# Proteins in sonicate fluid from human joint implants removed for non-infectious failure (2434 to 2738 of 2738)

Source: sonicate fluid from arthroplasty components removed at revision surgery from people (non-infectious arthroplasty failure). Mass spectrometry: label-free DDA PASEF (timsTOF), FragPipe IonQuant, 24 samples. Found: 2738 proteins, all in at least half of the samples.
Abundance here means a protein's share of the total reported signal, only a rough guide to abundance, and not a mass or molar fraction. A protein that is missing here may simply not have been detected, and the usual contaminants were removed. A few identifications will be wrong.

Macrophage colony-stimulating factor 1 receptor (CSF1R): 4.4 ppm, found in 14 of 24; HLA class II histocompatibility antigen, DQ alpha 2 chain (HLA-DQA2): 4.4 ppm, found in 13 of 24; Cytochrome c oxidase subunit 7A2-like, mitochondrial (COX7A2L): 4.4 ppm, found in 12 of 24; Eukaryotic translation initiation factor 4H (EIF4H): 4.3 ppm, found in 13 of 24; 2-oxoisovalerate dehydrogenase subunit alpha, mitochondrial (BCKDHA): 4.3 ppm, found in 12 of 24; Tapasin-related protein (TAPBPL): 4.3 ppm, found in 12 of 24; DnaJ homolog subfamily C member 8 (DNAJC8): 4.3 ppm, found in 14 of 24; Ribulose-phosphate 3-epimerase (RPE): 4.3 ppm, found in 15 of 24; Immunoglobulin heavy variable 1-3 (IGHV1-3): 4.3 ppm, found in 14 of 24; Glutaredoxin-1 (GLRX): 4.3 ppm, found in 14 of 24; EH domain-binding protein 1-like protein 1 (EHBP1L1): 4.3 ppm, found in 15 of 24; Protein S100-A12 (S100A12): 4.3 ppm, found in 14 of 24; Serine/threonine-protein kinase TAO3 (TAOK3): 4.3 ppm, found in 12 of 24; Protein arginine N-methyltransferase 5 (PRMT5): 4.2 ppm, found in 13 of 24; Angiopoietin-related protein 4 (ANGPTL4): 4.2 ppm, found in 14 of 24; Protein LZIC (LZIC): 4.2 ppm, found in 15 of 24; Protein odr-4 homolog (ODR4): 4.2 ppm, found in 14 of 24; Immunoglobulin heavy variable 3-13 (IGHV3-13): 4.2 ppm, found in 14 of 24; C2 domain-containing protein 5 (C2CD5): 4.2 ppm, found in 14 of 24; GPI-anchor transamidase component GPAA1 (GPAA1): 4.2 ppm, found in 14 of 24; Ras-related protein Rab-2B (RAB2B): 4.1 ppm, found in 15 of 24; 3'(2'),5'-bisphosphate nucleotidase 1 (BPNT1): 4.1 ppm, found in 17 of 24; Superkiller complex protein 3 (SKIC3): 4.1 ppm, found in 15 of 24; NADH dehydrogenase [ubiquinone] 1 subunit C2 (NDUFC2): 4.1 ppm, found in 12 of 24; Tumor necrosis factor alpha-induced protein 8-like protein 2 (TNFAIP8L2): 4.1 ppm, found in 15 of 24; Spliceosome associated factor 3, U4/U6 recycling protein (SART3): 4.1 ppm, found in 12 of 24.
Calsyntenin-1 (CLSTN1): 4.1 ppm, found in 14 of 24; TBC1 domain family member 9B (TBC1D9B): 4.1 ppm, found in 14 of 24; Integrin alpha-6 (ITGA6): 4.1 ppm, found in 12 of 24; Urokinase plasminogen activator surface receptor (PLAUR): 4.1 ppm, found in 12 of 24; Dynein light chain roadblock-type 1 (DYNLRB1): 4.1 ppm, found in 14 of 24; Ubiquitin-conjugating enzyme E2 K (UBE2K): 4.1 ppm, found in 15 of 24; Splicing factor U2AF 35 kDa subunit (U2AF1): 4.1 ppm, found in 15 of 24; Dehydrogenase/reductase SDR family member 6 (BDH2): 4.1 ppm, found in 16 of 24; Protein transport protein Sec61 subunit gamma (SEC61G): 4.1 ppm, found in 14 of 24; Chromobox protein homolog 1 (CBX1): 4 ppm, found in 13 of 24; Collagen alpha-1(VII) chain (COL7A1): 4 ppm, found in 13 of 24; Gamma-glutamyl hydrolase (GGH): 4 ppm, found in 13 of 24; Sister chromatid cohesion protein PDS5 homolog A (PDS5A): 4 ppm, found in 15 of 24; Catenin beta-1 (CTNNB1): 4 ppm, found in 13 of 24; GDP-fucose protein O-fucosyltransferase 1 (POFUT1): 4 ppm, found in 16 of 24; RNA transcription, translation and transport factor protein (RTRAF): 4 ppm, found in 14 of 24; Phospholysine phosphohistidine inorganic pyrophosphate phosphatase (LHPP): 4 ppm, found in 16 of 24; Huntingtin (HTT): 4 ppm, found in 15 of 24; Endothelial differentiation-related factor 1 (EDF1): 4 ppm, found in 17 of 24; Protein phosphatase inhibitor 2 (PPP1R2): 4 ppm, found in 17 of 24; Ubiquitin-associated domain-containing protein 1 (UBAC1): 4 ppm, found in 16 of 24; Protein kish-A (TMEM167A): 4 ppm, found in 15 of 24; Collectin-12 (COLEC12): 4 ppm, found in 13 of 24; Nuclear pore complex protein Nup133 (NUP133): 4 ppm, found in 13 of 24; Rho GTPase-activating protein 4 (ARHGAP4): 4 ppm, found in 13 of 24; Actin-like protein 6A (ACTL6A): 3.9 ppm, found in 13 of 24.
Importin-4 (IPO4): 3.9 ppm, found in 13 of 24; CDKN2A-interacting protein (CDKN2AIP): 3.9 ppm, found in 16 of 24; U1 small nuclear ribonucleoprotein A (SNRPA): 3.9 ppm, found in 14 of 24; Insulin-degrading enzyme (IDE): 3.9 ppm, found in 15 of 24; Inactive ubiquitin thioesterase OTULINL (OTULINL): 3.9 ppm, found in 13 of 24; Nesprin-1 (SYNE1): 3.9 ppm, found in 12 of 24; ADP-ribosylation factor-like protein 3 (ARL3): 3.9 ppm, found in 16 of 24; Rab3 GTPase-activating protein non-catalytic subunit (RAB3GAP2): 3.8 ppm, found in 12 of 24; Leupaxin (LPXN): 3.8 ppm, found in 15 of 24; Golgin subfamily A member 2 (GOLGA2): 3.8 ppm, found in 12 of 24; Cytoskeleton-associated protein 5 (CKAP5): 3.8 ppm, found in 13 of 24; Protein PRRC1 (PRRC1): 3.8 ppm, found in 13 of 24; Hepatocyte growth factor-regulated tyrosine kinase substrate (HGS): 3.8 ppm, found in 15 of 24; U2 small nuclear ribonucleoprotein A' (SNRPA1): 3.8 ppm, found in 13 of 24; Lysosomal acid glucosylceramidase (GBA1): 3.8 ppm, found in 14 of 24; Cytokine receptor-like factor 3 (CRLF3): 3.8 ppm, found in 13 of 24; Insulin-like growth factor-binding protein 7 (IGFBP7): 3.8 ppm, found in 12 of 24; Thimet oligopeptidase (THOP1): 3.8 ppm, found in 14 of 24; Sushi, von Willebrand factor type A, EGF and pentraxin domain-containing protein 1 (SVEP1): 3.7 ppm, found in 17 of 24; HLA class II histocompatibility antigen, DM beta chain (HLA-DMB): 3.7 ppm, found in 12 of 24; NudC domain-containing protein 2 (NUDCD2): 3.7 ppm, found in 14 of 24; Branched-chain alpha-ketoacid dehydrogenase kinase (BCKDK): 3.7 ppm, found in 12 of 24; Ubiquitin-conjugating enzyme E2 Z (UBE2Z): 3.7 ppm, found in 14 of 24; Low affinity immunoglobulin gamma Fc region receptor III-A (FCGR3A): 3.7 ppm, found in 12 of 24; Mitofusin-2 (MFN2): 3.7 ppm, found in 12 of 24; Cytosolic acyl coenzyme A thioester hydrolase (ACOT7): 3.7 ppm, found in 12 of 24.
Antigen peptide transporter 2 (TAP2): 3.7 ppm, found in 15 of 24; Secernin-1 (SCRN1): 3.7 ppm, found in 14 of 24; Malonate--CoA ligase ACSF3, mitochondrial (ACSF3): 3.7 ppm, found in 13 of 24; Pre-B-cell leukemia transcription factor-interacting protein 1 (PBXIP1): 3.6 ppm, found in 15 of 24; Large ribosomal subunit protein bL12m (MRPL12): 3.6 ppm, found in 15 of 24; Antiviral innate immune response effector IFIT1 (IFIT1): 3.6 ppm, found in 13 of 24; Translin-associated protein X (TSNAX): 3.6 ppm, found in 15 of 24; Arylsulfatase B (ARSB): 3.6 ppm, found in 12 of 24; Insulin-like growth factor 2 (IGF2): 3.6 ppm, found in 13 of 24; Lysosomal cobalamin transport escort protein LMBD1 (LMBRD1): 3.6 ppm, found in 15 of 24; Syntaxin-8 (STX8): 3.6 ppm, found in 15 of 24; Pre-mRNA-processing factor 6 (PRPF6): 3.6 ppm, found in 13 of 24; Cyclin-G-associated kinase (GAK): 3.6 ppm, found in 20 of 24; Growth arrest-specific protein 6 (GAS6): 3.6 ppm, found in 13 of 24; H/ACA ribonucleoprotein complex subunit 1 (GAR1): 3.5 ppm, found in 12 of 24; Presenilin-1 (PSEN1): 3.5 ppm, found in 13 of 24; Syntaxin-5 (STX5): 3.5 ppm, found in 14 of 24; Nucleoporin SEH1 (SEH1L): 3.5 ppm, found in 14 of 24; Pro-interleukin-16 (IL16): 3.5 ppm, found in 12 of 24; Microtubule-associated protein 1A (MAP1A): 3.5 ppm, found in 12 of 24; Sushi repeat-containing protein SRPX2 (SRPX2): 3.5 ppm, found in 12 of 24; Ufm1-specific protease 2 (UFSP2): 3.5 ppm, found in 13 of 24; Protein farnesyltransferase/geranylgeranyltransferase type-1 subunit alpha (FNTA): 3.5 ppm, found in 12 of 24; Oligosaccharyltransferase complex subunit OSTC (OSTC): 3.4 ppm, found in 14 of 24; H(+)/Cl(-) exchange transporter 7 (CLCN7): 3.4 ppm, found in 13 of 24; ATP-dependent RNA helicase DDX42 (DDX42): 3.4 ppm, found in 13 of 24.
Protein phosphatase 3 catalytic subunit alpha (PPP3CA): 3.4 ppm, found in 12 of 24; Ragulator complex protein LAMTOR5 (LAMTOR5): 3.4 ppm, found in 16 of 24; Nucleoporin p54 (NUP54): 3.4 ppm, found in 14 of 24; Mixed lineage kinase domain-like protein (MLKL): 3.4 ppm, found in 12 of 24; ER membrane protein complex subunit 3 (EMC3): 3.3 ppm, found in 14 of 24; Protein DOP1B (DOP1B): 3.3 ppm, found in 13 of 24; Nuclear inhibitor of protein phosphatase 1 (PPP1R8): 3.3 ppm, found in 13 of 24; Bcl-2-like protein 13 (BCL2L13): 3.3 ppm, found in 15 of 24; 2'-5'-oligoadenylate synthase 2 (OAS2): 3.3 ppm, found in 14 of 24; ATP-dependent RNA helicase DDX55 (DDX55): 3.3 ppm, found in 13 of 24; Solute carrier family 35 member E1 (SLC35E1): 3.3 ppm, found in 16 of 24; Nuclear pore complex protein Nup88 (NUP88): 3.3 ppm, found in 12 of 24; DnaJ homolog subfamily C member 11 (DNAJC11): 3.3 ppm, found in 14 of 24; Immunoglobulin heavy variable 3-64 (IGHV3-64): 3.3 ppm, found in 13 of 24; Alpha-mannosidase 2 (MAN2A1): 3.3 ppm, found in 13 of 24; Tubulin gamma-1 chain (TUBG1): 3.2 ppm, found in 13 of 24; E3 ubiquitin-protein ligase TRIM21 (TRIM21): 3.2 ppm, found in 17 of 24; Ribonucleoside-diphosphate reductase subunit M2 B (RRM2B): 3.2 ppm, found in 13 of 24; Rap1 GTPase-GDP dissociation stimulator 1 (RAP1GDS1): 3.2 ppm, found in 14 of 24; Treacle protein (TCOF1): 3.2 ppm, found in 13 of 24; Heterogeneous nuclear ribonucleoprotein L-like (HNRNPLL): 3.2 ppm, found in 13 of 24; Translation machinery-associated protein 7 (TMA7): 3.2 ppm, found in 12 of 24; Transportin-3 (TNPO3): 3.2 ppm, found in 12 of 24; GRAM domain-containing protein 4 (GRAMD4): 3.2 ppm, found in 13 of 24; Band 4.1-like protein 1 (EPB41L1): 3.2 ppm, found in 13 of 24; Small COPII coat GTPase SAR1B (SAR1B): 3.2 ppm, found in 12 of 24.
E3 ubiquitin-protein ligase RNF170 (RNF170): 3.2 ppm, found in 13 of 24; Importin subunit alpha-3 (KPNA4): 3.2 ppm, found in 13 of 24; Tyrosine-protein kinase BTK (BTK): 3.2 ppm, found in 14 of 24; Nck-associated protein 1 (NCKAP1): 3.2 ppm, found in 12 of 24; Mitochondrial dicarboxylate carrier (SLC25A10): 3.2 ppm, found in 15 of 24; Flap endonuclease 1 (FEN1): 3.2 ppm, found in 13 of 24; Mitochondrial inner membrane protein Mpv17 (MPV17): 3.2 ppm, found in 14 of 24; Large ribosomal subunit protein mL38 (MRPL38): 3.2 ppm, found in 15 of 24; COP9 signalosome complex subunit 7a (COPS7A): 3.2 ppm, found in 17 of 24; COMM domain-containing protein 9 (COMMD9): 3.2 ppm, found in 15 of 24; Ubiquilin-1 (UBQLN1): 3.1 ppm, found in 16 of 24; U4/U6.U5 tri-snRNP-associated protein 1 (SART1): 3.1 ppm, found in 12 of 24; Soluble scavenger receptor cysteine-rich domain-containing protein SSC5D (SSC5D): 3.1 ppm, found in 13 of 24; Syndecan-2 (SDC2): 3.1 ppm, found in 13 of 24; Plasminogen receptor (KT) (PLGRKT): 3.1 ppm, found in 12 of 24; EGF domain-specific O-linked N-acetylglucosamine transferase (EOGT): 3.1 ppm, found in 13 of 24; Large ribosomal subunit protein uL3m (MRPL3): 3.1 ppm, found in 15 of 24; BMP-2-inducible protein kinase (BMP2K): 3 ppm, found in 14 of 24; Cytochrome P450 2S1 (CYP2S1): 3 ppm, found in 15 of 24; Filamin-C (FLNC): 3 ppm, found in 12 of 24; Large proline-rich protein BAG6 (BAG6): 3 ppm, found in 12 of 24; NEDD8-activating enzyme E1 regulatory subunit (NAE1): 3 ppm, found in 13 of 24; Ubiquitin carboxyl-terminal hydrolase 47 (USP47): 3 ppm, found in 16 of 24; Guanine nucleotide-binding protein subunit alpha-11 (GNA11): 3 ppm, found in 13 of 24; Protein FAM98B (FAM98B): 3 ppm, found in 13 of 24; Protein O-glucosyltransferase 1 (POGLUT1): 3 ppm, found in 13 of 24.
Metaxin-1 (MTX1): 3 ppm, found in 12 of 24; Nardilysin (NRDC): 3 ppm, found in 13 of 24; Transcription elongation factor SPT5 (SUPT5H): 2.9 ppm, found in 12 of 24; Coiled-coil domain-containing protein 6 (CCDC6): 2.9 ppm, found in 12 of 24; U2 snRNP-associated SURP motif-containing protein (U2SURP): 2.9 ppm, found in 14 of 24; U6 snRNA-associated Sm-like protein LSm4 (LSM4): 2.9 ppm, found in 12 of 24; Periodic tryptophan protein 1 homolog (PWP1): 2.9 ppm, found in 14 of 24; Formylglycine-generating enzyme (SUMF1): 2.9 ppm, found in 12 of 24; Serine/threonine-protein phosphatase PP1-gamma catalytic subunit (PPP1CC): 2.9 ppm, found in 13 of 24; Cell division cycle and apoptosis regulator protein 1 (CCAR1): 2.9 ppm, found in 13 of 24; Phosphomevalonate kinase (PMVK): 2.9 ppm, found in 13 of 24; NF-kappa-B essential modulator (IKBKG): 2.9 ppm, found in 13 of 24; Immunoglobulin kappa variable 1-27 (IGKV1-27): 2.9 ppm, found in 13 of 24; Neurolysin, mitochondrial (NLN): 2.9 ppm, found in 12 of 24; CTP synthase 2 (CTPS2): 2.8 ppm, found in 16 of 24; Phostensin (PPP1R18): 2.8 ppm, found in 14 of 24; Thymidylate kinase (DTYMK): 2.8 ppm, found in 12 of 24; Tubulin beta-4A chain (TUBB4A): 2.8 ppm, found in 12 of 24; Selenide, water dikinase 1 (SEPHS1): 2.8 ppm, found in 15 of 24; Copine-2 (CPNE2): 2.8 ppm, found in 12 of 24; Chloride intracellular channel protein 6 (CLIC6): 2.8 ppm, found in 12 of 24; DNA-directed RNA polymerase II subunit RPB3 (POLR2C): 2.8 ppm, found in 14 of 24; Cohesin subunit SA-2 (STAG2): 2.7 ppm, found in 14 of 24; Glycolipid transfer protein (GLTP): 2.7 ppm, found in 14 of 24; DnaJ homolog subfamily C member 9 (DNAJC9): 2.7 ppm, found in 13 of 24; Serine palmitoyltransferase 1 (SPTLC1): 2.7 ppm, found in 12 of 24.
SAP domain-containing ribonucleoprotein (SARNP): 2.7 ppm, found in 12 of 24; Branched-chain-amino-acid aminotransferase, mitochondrial (BCAT2): 2.7 ppm, found in 12 of 24; ADP-ribosylhydrolase ARH3 (ADPRS): 2.7 ppm, found in 12 of 24; B-cell receptor-associated protein 29 (BCAP29): 2.7 ppm, found in 13 of 24; Protein OS-9 (OS9): 2.7 ppm, found in 13 of 24; GDP-mannose 4,6 dehydratase (GMDS): 2.7 ppm, found in 13 of 24; GrpE protein homolog 1, mitochondrial (GRPEL1): 2.7 ppm, found in 12 of 24; Programmed cell death protein 5 (PDCD5): 2.7 ppm, found in 13 of 24; GMP synthase [glutamine-hydrolyzing] (GMPS): 2.7 ppm, found in 12 of 24; Probable ATP-dependent RNA helicase DDX23 (DDX23): 2.7 ppm, found in 12 of 24; BCL2/adenovirus E1B 19 kDa protein-interacting protein 2 (BNIP2): 2.7 ppm, found in 14 of 24; Serine/arginine repetitive matrix protein 2 (SRRM2): 2.6 ppm, found in 13 of 24; Protein canopy homolog 4 (CNPY4): 2.6 ppm, found in 14 of 24; Cyclin-dependent kinase 5 (CDK5): 2.6 ppm, found in 14 of 24; Alpha-N-acetylglucosaminidase (NAGLU): 2.6 ppm, found in 15 of 24; cAMP-dependent protein kinase catalytic subunit beta (PRKACB): 2.6 ppm, found in 14 of 24; Aminoacylase-1 (ACY1): 2.6 ppm, found in 14 of 24; Dual specificity mitogen-activated protein kinase kinase 3 (MAP2K3): 2.6 ppm, found in 12 of 24; Glutamine amidotransferase-like class 1 domain-containing protein 1 (GATD1): 2.6 ppm, found in 14 of 24; Tyrosine-protein kinase Fgr (FGR): 2.6 ppm, found in 12 of 24; Solute carrier family 12 member 6 (SLC12A6): 2.6 ppm, found in 17 of 24; Selenocysteine-specific elongation factor (EEFSEC): 2.6 ppm, found in 14 of 24; Septin-8 (SEPTIN8): 2.6 ppm, found in 13 of 24; Leukocyte immunoglobulin-like receptor subfamily B member 5 (LILRB5): 2.6 ppm, found in 12 of 24; Serine protease HTRA2, mitochondrial (HTRA2): 2.5 ppm, found in 13 of 24; Dual specificity protein phosphatase 23 (DUSP23): 2.5 ppm, found in 12 of 24.
Histone-binding protein RBBP7 (RBBP7): 2.5 ppm, found in 16 of 24; N-acylneuraminate cytidylyltransferase (CMAS): 2.5 ppm, found in 13 of 24; Ubiquitin-like domain-containing CTD phosphatase 1 (UBLCP1): 2.5 ppm, found in 16 of 24; Eukaryotic translation elongation factor 1 epsilon-1 (EEF1E1): 2.5 ppm, found in 13 of 24; Cysteine and histidine-rich domain-containing protein 1 (CHORDC1): 2.5 ppm, found in 13 of 24; Uridine 5'-monophosphate synthase (UMPS): 2.5 ppm, found in 14 of 24; Protein FAM98A (FAM98A): 2.5 ppm, found in 12 of 24; Prostaglandin reductase 2 (PTGR2): 2.5 ppm, found in 14 of 24; RNA-binding protein 47 (RBM47): 2.5 ppm, found in 13 of 24; Ceroid-lipofuscinosis neuronal protein 6 (CLN6): 2.5 ppm, found in 13 of 24; Protein disulfide isomerase CRELD1 (CRELD1): 2.5 ppm, found in 12 of 24; Prefoldin subunit 3 (VBP1): 2.5 ppm, found in 14 of 24; Dystonin (DST): 2.5 ppm, found in 12 of 24; SH3 domain-binding protein 1 (SH3BP1): 2.4 ppm, found in 12 of 24; SWI/SNF-related matrix-associated actin-dependent regulator of chromatin subfamily A member 2 (SMARCA2): 2.4 ppm, found in 13 of 24; WD repeat-containing protein 81 (WDR81): 2.4 ppm, found in 13 of 24; COMM domain-containing protein 1 (COMMD1): 2.4 ppm, found in 14 of 24; SNARE-associated protein Snapin (SNAPIN): 2.4 ppm, found in 12 of 24; G protein-coupled receptor kinase 6 (GRK6): 2.4 ppm, found in 14 of 24; Non-histone chromosomal protein HMG-14 (HMGN1): 2.4 ppm, found in 13 of 24; Torsin-4A (TOR4A): 2.4 ppm, found in 14 of 24; Glycerol-3-phosphate phosphatase (PGP): 2.4 ppm, found in 12 of 24; Vascular cell adhesion protein 1 (VCAM1): 2.4 ppm, found in 12 of 24; Alpha-1,2-mannosyltransferase ALG9 (ALG9): 2.4 ppm, found in 12 of 24; TIP41-like protein (TIPRL): 2.4 ppm, found in 13 of 24; Methylcrotonoyl-CoA carboxylase beta chain, mitochondrial (MCCC2): 2.3 ppm, found in 12 of 24.
Brefeldin A-inhibited guanine nucleotide-exchange protein 1 (ARFGEF1): 2.3 ppm, found in 15 of 24; POTE ankyrin domain family member I (POTEI): 2.3 ppm, found in 19 of 24; GMP reductase 2 (GMPR2): 2.3 ppm, found in 13 of 24; Golgi integral membrane protein 4 (GOLIM4): 2.2 ppm, found in 13 of 24; Transcobalamin-2 (TCN2): 2.2 ppm, found in 12 of 24; RNA cytidine acetyltransferase (NAT10): 2.2 ppm, found in 14 of 24; Biogenesis of lysosome-related organelles complex 1 subunit 3 (BLOC1S3): 2.2 ppm, found in 13 of 24; Essential MCU regulator, mitochondrial (SMDT1): 2.2 ppm, found in 13 of 24; SLC35A4 upstream open reading frame protein (SLC35A4): 2.2 ppm, found in 13 of 24; CapZ-interacting protein (RCSD1): 2.2 ppm, found in 13 of 24; Serine/threonine-protein phosphatase PGAM5, mitochondrial (PGAM5): 2.2 ppm, found in 12 of 24; Endophilin-B2 (SH3GLB2): 2.2 ppm, found in 16 of 24; Developmentally-regulated GTP-binding protein 1 (DRG1): 2.2 ppm, found in 13 of 24; Costars family protein ABRACL (ABRACL): 2.2 ppm, found in 13 of 24; Ubiquitin-like modifier-activating enzyme 7 (UBA7): 2.2 ppm, found in 12 of 24; Arf-GAP with GTPase, ANK repeat and PH domain-containing protein 3 (AGAP3): 2.2 ppm, found in 13 of 24; Mitochondrial antiviral-signaling protein (MAVS): 2.2 ppm, found in 14 of 24; RRP12-like protein (RRP12): 2.2 ppm, found in 12 of 24; Protein enabled homolog (ENAH): 2.1 ppm, found in 12 of 24; Nuclear autoantigenic sperm protein (NASP): 2.1 ppm, found in 12 of 24; Putative small nuclear ribonucleoprotein G-like protein 15 (SNRPGP15): 2.1 ppm, found in 12 of 24; Cathepsin F (CTSF): 2.1 ppm, found in 13 of 24; Rho-associated protein kinase 1 (ROCK1): 2.1 ppm, found in 13 of 24; Protein unc-13 homolog D (UNC13D): 2 ppm, found in 13 of 24; NADH dehydrogenase [ubiquinone] 1 alpha subcomplex assembly factor 4 (NDUFAF4): 2 ppm, found in 13 of 24; High affinity immunoglobulin gamma Fc receptor I (FCGR1A): 2 ppm, found in 13 of 24.
COMM domain-containing protein 2 (COMMD2): 2 ppm, found in 13 of 24; Opioid growth factor receptor (OGFR): 2 ppm, found in 12 of 24; Rho GTPase-activating protein 9 (ARHGAP9): 2 ppm, found in 14 of 24; Urokinase-type plasminogen activator (PLAU): 2 ppm, found in 13 of 24; UDP-N-acetylglucosamine--peptide N-acetylglucosaminyltransferase 110 kDa subunit (OGT): 1.9 ppm, found in 13 of 24; Caspase-8 (CASP8): 1.9 ppm, found in 14 of 24; Protein Hook homolog 3 (HOOK3): 1.9 ppm, found in 12 of 24; Stromal cell-derived factor 2 (SDF2): 1.9 ppm, found in 13 of 24; Caspase-7 (CASP7): 1.9 ppm, found in 15 of 24; Vacuolar protein sorting-associated protein 45 (VPS45): 1.9 ppm, found in 12 of 24; Cleavage and polyadenylation specificity factor subunit 1 (CPSF1): 1.9 ppm, found in 14 of 24; Large ribosomal subunit protein mL65 (MRPS30): 1.9 ppm, found in 13 of 24; Phosphatidylinositol 3-kinase regulatory subunit alpha (PIK3R1): 1.8 ppm, found in 12 of 24; Nuclear cap-binding protein subunit 1 (NCBP1): 1.8 ppm, found in 12 of 24; Peflin (PEF1): 1.8 ppm, found in 12 of 24; Signal transducer and activator of transcription 5A (STAT5A): 1.8 ppm, found in 12 of 24; SAM and SH3 domain-containing protein 3 (SASH3): 1.7 ppm, found in 13 of 24; Serine/threonine-protein kinase PRP4 homolog (PRP4K): 1.7 ppm, found in 12 of 24; Nuclear pore complex protein Nup98-Nup96 (NUP98): 1.7 ppm, found in 12 of 24; Phosphoinositide 3-kinase adapter protein 1 (PIK3AP1): 1.7 ppm, found in 12 of 24; MAM domain-containing protein 2 (MAMDC2): 1.7 ppm, found in 13 of 24; EKC/KEOPS complex subunit TPRKB (TPRKB): 1.7 ppm, found in 14 of 24; Protein FAM114A2 (FAM114A2): 1.7 ppm, found in 12 of 24; SUMO-activating enzyme subunit 2 (UBA2): 1.7 ppm, found in 12 of 24; ADP-ribosylation factor-binding protein GGA1 (GGA1): 1.7 ppm, found in 13 of 24; CLIP-associating protein 2 (CLASP2): 1.7 ppm, found in 13 of 24.
DnaJ homolog subfamily C member 7 (DNAJC7): 1.6 ppm, found in 12 of 24; Signal transducer and activator of transcription 2 (STAT2): 1.6 ppm, found in 12 of 24; Serine/threonine-protein phosphatase 6 regulatory subunit 1 (PPP6R1): 1.6 ppm, found in 12 of 24; ADP-ribosylation factor-like protein 2 (ARL2): 1.6 ppm, found in 12 of 24; T-cell surface glycoprotein CD4 (CD4): 1.6 ppm, found in 12 of 24; Structural maintenance of chromosomes flexible hinge domain-containing protein 1 (SMCHD1): 1.6 ppm, found in 13 of 24; Tubulin-specific chaperone D (TBCD): 1.6 ppm, found in 15 of 24; Small ribosomal subunit protein mS31 (MRPS31): 1.5 ppm, found in 12 of 24; Nucleoporin NUP188 (NUP188): 1.5 ppm, found in 12 of 24; BRISC and BRCA1-A complex member 1 (BABAM1): 1.4 ppm, found in 12 of 24; Protein pelota homolog (PELO): 1.4 ppm, found in 12 of 24; Endoplasmic reticulum-Golgi intermediate compartment protein 2 (ERGIC2): 1.4 ppm, found in 12 of 24; mRNA export factor RAE1 (RAE1): 1.4 ppm, found in 12 of 24; Transmembrane protein with metallophosphoesterase domain (TMPPE): 1.3 ppm, found in 12 of 24; Syntaxin-18 (STX18): 1.3 ppm, found in 13 of 24; NBAS subunit of NRZ tethering complex (NBAS): 1.3 ppm, found in 12 of 24; NEDD8-activating enzyme E1 catalytic subunit (UBA3): 1.2 ppm, found in 12 of 24; Spermatogenesis-defective protein 39 homolog (VIPAS39): 0.95 ppm, found in 12 of 24; Rab3 GTPase-activating protein catalytic subunit (RAB3GAP1): 0.95 ppm, found in 12 of 24.